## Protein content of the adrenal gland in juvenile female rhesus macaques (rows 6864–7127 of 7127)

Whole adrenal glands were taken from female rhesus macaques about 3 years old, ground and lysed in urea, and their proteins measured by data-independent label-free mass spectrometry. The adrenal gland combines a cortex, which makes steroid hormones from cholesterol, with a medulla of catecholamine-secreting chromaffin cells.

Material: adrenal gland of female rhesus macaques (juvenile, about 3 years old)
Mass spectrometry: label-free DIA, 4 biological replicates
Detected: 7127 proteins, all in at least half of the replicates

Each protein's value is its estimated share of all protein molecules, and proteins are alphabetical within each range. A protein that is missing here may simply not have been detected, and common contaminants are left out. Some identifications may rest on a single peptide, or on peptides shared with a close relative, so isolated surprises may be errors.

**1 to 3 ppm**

| id | description |
| --- | --- |
| A0A1D5Q1I7 |  |
| A0A1D5Q803 |  |
| A0A1D5QDA6 |  |
| A0A1D5QFS3 |  |
| A0A1D5QLZ6 |  |
| A0A1D5QRL7 |  |
| A0A1D5R6Q4 |  |
| A0A1D5RH16 |  |
| ANKZF1 | tRNA endonuclease ANKZF1 |
| B4GALT4 | Beta-1,4-galactosyltransferase |
| B4GALT7 | Beta-1,4-galactosyltransferase |
| BCAT1 | Branched-chain-amino-acid aminotransferase |
| C12H2orf69 | Chromosome 12 C2orf69 homolog |
| C6H5orf24 | Chromosome 6 C5orf24 homolog |
| CEBPZ | CCAAT/enhancer-binding protein zeta |
| DCUN1D3 | DCN1-like protein |
| EEF2K | Eukaryotic elongation factor 2 kinase |
| EGK_05478 | Lysyl oxidase homolog |
| EGK_08250 | Folliculin |
| EGK_10735 | Apolipoprotein C-IV |
| EGK_13500 | Cytochrome P450 3A |
| EGK_18504 | Serpin domain-containing protein |
| EGK_20100 | Shootin-1 |
| F6RU82 |  |
| F6WRV0 |  |
| F6Z1H5 |  |
| F7D8B2 |  |
| F7H6P7 |  |
| F7HK15 |  |
| FAM89B | Mammary tumor virus receptor homolog 1 isoform 3 |
| FASTKD1 | FAST kinase domains 1 |
| GET1 | Guided entry of tail-anchored proteins factor 1 |
| GLCE | heparosan-N-sulfate-glucuronate 5-epimerase |
| HMBOX1 | Homeobox-containing protein 1 |
| ITGB3 | Integrin beta |
| JUND | Transcription factor JunD |
| LDLRAP1 | Low density lipoprotein receptor adapter protein 1 |
| LMO7 | LIM domain 7 |
| LOC709988 | Cyclin dependent kinase inhibitor 2B |
| MAZ | Myc-associated zinc finger protein |
| NCOA6 | Nuclear receptor coactivator 6 |
| NSA2 | Ribosome biogenesis protein NSA2 homolog |
| ORMDL2 | ORM1-like protein |
| P3H2 | procollagen-proline 3-dioxygenase |
| PATZ1 | POZ/BTB and AT hook containing zinc finger 1 |
| PCDH7 | Protocadherin 7 |
| PHKA2 | Phosphorylase b kinase regulatory subunit |
| PIKFYVE | 1-phosphatidylinositol 3-phosphate 5-kinase |
| PRMT2 | Protein arginine N-methyltransferase 2 |
| PSEN2 | Presenilin |
| Q30593 | MHC class I antigen Mamu E*05 |
| RNF130 | Ring finger protein 130 |
| RRP7A | Ribosomal RNA-processing protein 7 homolog A |
| SAMD9L | Sterile alpha motif domain-containing protein 9-like |
| SENP8 | Sentrin-specific protease 8 |
| SETDB1 | SET domain bifurcated histone lysine methyltransferase 1 |
| SF1 | Splicing factor 1 |
| SGSM3 | Small G protein signaling modulator 3 |
| SLC2A3 | Solute carrier family 2, facilitated glucose transporter member 3 |
| SLC5A6 | Sodium-dependent multivitamin transporter |
| SMG9 | Nonsense-mediated mRNA decay factor SMG9 |
| SNRK | SNF-related serine/threonine-protein kinase |
| SYT12 | Synaptotagmin-12 |
| TBC1D1 | TBC1 domain family member 1 |
| TFPI | Tissue factor pathway inhibitor |
| TIE1 | Tyrosine-protein kinase receptor Tie-1 |
| TMEM181 | Transmembrane protein 181 |
| UBP1 | Upstream-binding protein 1 |
| VAV2 | Guanine nucleotide exchange factor VAV2 |
| WDR83 | WD repeat domain-containing protein 83 |

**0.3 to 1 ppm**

| id | description |
| --- | --- |
| A0A0H4LDU1 | Immunglobulin light chain variable region |
| A0A1D5Q1G1 |  |
| A0A1D5Q215 |  |
| A0A1D5Q3G2 |  |
| A0A1D5Q4U7 |  |
| A0A1D5Q5V8 |  |
| A0A1D5Q875 |  |
| A0A1D5Q946 |  |
| A0A1D5QAA1 |  |
| A0A1D5QG00 |  |
| A0A1D5QHE9 |  |
| A0A1D5QI86 |  |
| A0A1D5QSV4 |  |
| A0A1D5QWD2 |  |
| A0A1D5QXS6 |  |
| A0A1D5R017 |  |
| A0A1D5R581 |  |
| A0A1D5RFY4 |  |
| A0A1D5RHF9 | Interferon-induced transmembrane protein 1 |
| A0A1D5RKQ4 |  |
| ABLIM2 | Actin binding LIM protein family member 2 |
| ADAMTSL2 | ADAMTS like 2 |
| AFF4 | ALF transcription elongation factor 4 |
| AMOTL1 | Angiomotin like 1 |
| ANKH | ANKH inorganic pyrophosphate transport regulator |
| APOBEC3G | DNA dC->dU-editing enzyme APOBEC-3G |
| APOBR | Apolipoprotein B receptor |
| ARHGEF9 | Rho guanine nucleotide exchange factor 9 |
| ARL5B | ADP ribosylation factor like GTPase 5B |
| ARNTL | Aryl hydrocarbon receptor nuclear translocator like |
| ASB13 | Ankyrin repeat and SOCS box containing 13 |
| ATP11A | Phospholipid-transporting ATPase |
| B4GALT3 | Beta-1,4-galactosyltransferase |
| BBS9 | Bardet-Biedl syndrome 9 |
| BECN1 | Beclin-1 |
| CACNA2D3 | Calcium voltage-gated channel auxiliary subunit alpha2delta 3 |
| CALB1 | Calbindin |
| CCDC28A | Coiled-coil domain containing 28A |
| CDK18 | cyclin-dependent kinase |
| CDK19 | cyclin-dependent kinase |
| CEMIP | hyaluronoglucosaminidase |
| CEP97 | Centrosomal protein of 97 kDa |
| CHST9 | Carbohydrate sulfotransferase |
| CLVS2 | Clavesin-2 |
| CNTNAP2 | Contactin associated protein 2 |
| CORO2A | Coronin |
| CPO | Carboxypeptidase O |
| CRTC2 | CREB regulated transcription coactivator 2 |
| DCAF16 | DDB1-and CUL4-associated factor 16 |
| DCLK1 | Serine/threonine-protein kinase DCLK1 |
| DDX55 | ATP-dependent RNA helicase |
| DDX60 | RNA helicase |
| DENND1A | DENN domain containing 1A |
| DFFB | DNA fragmentation factor subunit beta |
| DHX58 | RNA helicase |
| DMWD | DM1 locus, WD repeat containing |
| DOC2B | Double C2-like domain-containing protein |
| DOK1 | Docking protein 1 |
| DOP1A | DOP1 leucine zipper like protein A |
| DOP1B | DOP1 leucine zipper like protein B |
| DPY19L3 | Dpy-19 like C-mannosyltransferase 3 |
| DSTYK | Dual serine/threonine and tyrosine protein kinase |
| DUSP12 | Dual specificity protein phosphatase 12 |
| DYNC2LI1 | Cytoplasmic dynein 2 light intermediate chain 1 |
| ECD | Ecdysoneless cell cycle regulator |
| EFNB3 | Ephrin-B3 |
| EGK_00602 | Cytosolic 5'-nucleotidase 1A |
| EGK_01461 | Spectrin alpha chain, erythrocytic 1 |
| EGK_01668 | Choline/ethanolamine transporter FLVCR1 |
| EGK_04329 | General transcription factor IIH subunit 3 |
| EGK_05207 | microtubule-severing ATPase |
| EGK_06136 | Diacylglycerol lipase-alpha |
| EGK_07479 | Structural maintenance of chromosomes protein |
| EGK_08110 | CTD nuclear envelope phosphatase 1 |
| EGK_12699 | Zinc finger protein 629 |
| EGK_13952 | Frizzled-1 |
| EGK_15245 | Nesprin-1 |
| EGK_15697 | Ovarian zinc finger protein |
| EGK_17597 | Poly [ADP-ribose] polymerase |
| EGK_18010 | HAUS augmin-like complex subunit 4 |
| EGK_19416 | Aldo-keto reductase family 1 member C1 |
| F6T6V4 |  |
| F6WM46 |  |
| F6Y0T1 |  |
| F6Z321 |  |
| F7DNR3 |  |
| F7DY68 |  |
| F7G774 |  |
| F7G9T2 |  |
| F7GEA7 |  |
| F7GNL5 |  |
| F7H6N9 |  |
| F7HHE9 |  |
| FBH1 | F-box DNA helicase 1 |
| GARRE1 | Granule associated Rac and RHOG effector 1 |
| GMEB1 | Glucocorticoid modulatory element-binding protein 1 isoform 1 |
| GRAMD4 | GRAM domain containing 4 |
| HAMP | Hepcidin antimicrobial peptide |
| HEXD | Hexosaminidase D |
| IFIT1B | Interferon-induced protein with tetratricopeptide repeats 1B |
| IFT122 | Intraflagellar transport protein 122 homolog |
| IGF2BP2 | Insulin-like growth factor 2 mRNA-binding protein 2 |
| IGSF9B | Protein turtle homolog B |
| KAT8 | Histone acetyltransferase |
| LIMD2 | LIM domain containing 2 |
| LOC709234 | UDP-glucuronosyltransferase |
| LOC722485 | Aldo-keto reductase family 1 member C8 |
| LRRC14 | Leucine-rich repeat-containing protein 14 |
| LYST | Lysosomal-trafficking regulator |
| MALT1 | Paracaspase |
| Mamu-DQB1 | MHC class II antigen |
| Mamu-E | MHC class I antigen |
| MAP4K4 | non-specific serine/threonine protein kinase |
| MBTPS1 | Membrane bound transcription factor peptidase, site 1 |
| MCM2 | DNA replication licensing factor MCM2 |
| MCM4 | DNA replication licensing factor MCM4 |
| MEST | Mesoderm specific transcript |
| METTL1 | tRNA (guanine-N(7)-)-methyltransferase |
| MICALL2 | MICAL like 2 |
| MKNK1 | non-specific serine/threonine protein kinase |
| MOCOS | Molybdenum cofactor sulfurase |
| MYOC | Myocilin |
| NAA40 | N-alpha-acetyltransferase 40 |
| NAB2 | NGFI-A binding protein 2 |
| NDEL1 | Nuclear distribution protein nudE-like 1 |
| NDUFS6 | NADH dehydrogenase [ubiquinone] iron-sulfur protein 6, mitochondrial |
| NEDD1 | Protein NEDD1 |
| NFASC | Neurofascin |
| NFKBIE | NF-kappa-B inhibitor epsilon |
| NHERF1 | Na(+)/H(+) exchange regulatory cofactor NHE-RF1 |
| NOC4L | Nucleolar complex associated 4 homolog |
| NUP42 | Nucleoporin NUP42 |
| PAK1IP1 | PAK1 interacting protein 1 |
| PAMR1 | Inactive serine protease PAMR1 |
| PDIA2 | Protein disulfide-isomerase A2 |
| POLR1E | RNA polymerase I subunit E |
| PRG4 | Proteoglycan 4 |
| PRPF18 | Pre-mRNA-splicing factor 18 |
| PRRT1 | Proline rich transmembrane protein 1 |
| PSMD5 | 26S proteasome non-ATPase regulatory subunit 5 |
| Q18PE8 | Major histocompatibility complex class II |
| RASA3 | Ras GTPase-activating protein 3 |
| RASSF5 | Ras association domain-containing protein 5 |
| REL | REL proto-onco, NF-kB subunit |
| RNF34 | E3 ubiquitin-protein ligase RNF34 |
| RSBN1L | Round spermatid basic protein 1 like |
| SCAI | Protein SCAI |
| SDF2 | Stromal cell-derived factor 2 |
| SH3BP1 | SH3 domain binding protein 1 |
| SIGLEC11 | Sialic acid binding Ig like lectin 11 |
| SIMC1 | SUMO interacting motifs containing 1 |
| SLC22A8 | Solute carrier family 22 member 8 |
| SLC25A32 | Solute carrier family 25 member 32 |
| SMC5 | Structural maintenance of chromosomes protein 5 |
| SP1 | Sp1 transcription factor |
| ST8SIA3 | ST8 alpha-N-acetyl-neuraminide alpha-2,8-sialyltransferase 3 |
| TMCC3 | Transmembrane and coiled-coil domain family 3 |
| TMEM161A | Transmembrane protein 161A |
| TMEM231 | Transmembrane protein 231 |
| TMEM242 | Transmembrane protein 242 |
| TRIM41 | E3 ubiquitin-protein ligase TRIM41 |
| TTC7A | Tetratricopeptide repeat domain 7A |
| USP16 | Ubiquitin carboxyl-terminal hydrolase 16 |
| VSIR | Platelet receptor Gi24 |
| WIF1 | Wnt inhibitory factor 1 |
| WRAP53 | Telomerase Cajal body protein 1 |
| XPNPEP2 | Xaa-Pro aminopeptidase 2 |
| ZNF280C | Zinc finger protein 280C |
| ZNF503 | Zinc finger protein 503 |
| ZNF618 | Zinc finger protein 618 |
| ZNF622 | Cytoplasmic 60S subunit biogenesis factor ZNF622 |
| ZNFX1 | NFX1-type zinc finger-containing protein 1 |

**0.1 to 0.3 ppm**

| gene or accession | name |
| --- | --- |
| A0A1D5Q3G1 |  |
| A0A1D5Q4G3 |  |
| A0A1D5Q7E0 |  |
| A0A1D5QDB5 |  |
| A0A1D5QMU7 |  |
| A0A1D5QRZ1 |  |
| A0A1D5R622 |  |
| ABHD14A | Protein ABHD14A |
| ACP3 | acid phosphatase |
| BIN2 | Bridging integrator 2 |
| EGK_05584 | Uncharacterized protein |
| EGK_19992 | Kazal type serine peptidase inhibitor domain 1 |
| F6Q6K2 |  |
| F6T6Q3 |  |
| F7GLH7 |  |
| KANK1 | KN motif and ankyrin repeat domains 1 |
| LRRC25 | Leucine rich repeat containing 25 |
| NEK4 | non-specific serine/threonine protein kinase |
| PIAS1 | Protein inhibitor of activated STAT 1 |
| PREX1 | Phosphatidylinositol 3,4,5-trisphosphate-dependent Rac exchanger 1 protein |
| SMARCC1 | SWI/SNF related, matrix associated, actin dependent regulator of chromatin subfamily c member 1 |

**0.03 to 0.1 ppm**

| symbol | protein |
| --- | --- |
| FYB1 | FYN-binding protein 1 |